# Cupriavidus metallidurans hisC – Histidinol-phosphate aminotransferase

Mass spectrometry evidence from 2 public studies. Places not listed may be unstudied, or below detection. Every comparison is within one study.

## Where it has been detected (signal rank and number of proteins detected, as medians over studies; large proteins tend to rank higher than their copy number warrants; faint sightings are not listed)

- cultured cells | no. 270 of 1900 (2 studies, 230 to 300)

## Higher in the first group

- Cupriavidus metallidurans CH34 cells in mineral water | copper ions (2 days) vs untreated | 2.1-fold (n=3)
- Cupriavidus metallidurans CH34 cells in mineral water | copper ions (3 days) vs untreated | 2.2-fold (n=3)
- Cupriavidus metallidurans CH34 cells in mineral water | copper ions (4 days) vs untreated | 2.1-fold (n=3)